# Pseudomonas aeruginosa pyrF (Orotidine 5'-phosphate decarboxylase) [Q59654]

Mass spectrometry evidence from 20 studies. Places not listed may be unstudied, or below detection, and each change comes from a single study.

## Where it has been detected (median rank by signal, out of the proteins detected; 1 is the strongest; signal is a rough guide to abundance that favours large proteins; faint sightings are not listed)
* pellicle biofilm	no. 490 of 1800 (1 study)
* cultured cells (Pseudomonas aeruginosa with Pseudomonas phage phiKZ)	no. 950 of 3000 (2 studies, 810 to 1100)
* intracellular in epithelial cells (Pseudomonas aeruginosa with Homo sapiens)	no. 1200 of 4200 (1 study)
* cultured cells	no. 980 of 2700 (16 studies, middle half 720 to 1200)
* cultured cells (Pseudomonas aeruginosa with Pseudomonas phage WCHPA-P1)	no. 1500 of 3400 (1 study)

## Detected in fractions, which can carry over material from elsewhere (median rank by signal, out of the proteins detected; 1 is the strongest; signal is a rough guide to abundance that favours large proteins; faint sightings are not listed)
* cultured cells, soluble fraction	no. 560 of 2200 (1 study)

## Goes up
* nutrient-replete growth vs 48 h nitrogen starvation — Pseudomonas aeruginosa UCBPP-PA14 cells in MOPS minimal medium — 2.7x (n=4)

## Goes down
* carbenicillin (4 h) vs untreated 4 h control — Pseudomonas aeruginosa clinical isolate LESB58 grown in cation-adjusted Mueller-Hinton broth — 1.9x (n=4)
* 6 h vs 1 h of growth — Pseudomonas aeruginosa PA14 liquid cultures — 2.2x (n=4)
* 10 h vs 1 h of growth — Pseudomonas aeruginosa PA14 liquid cultures — 1.9x (n=4)
* 10 µM D3 vs DMSO — Pseudomonas aeruginosa PAO1 cells — 1.5x (n=4)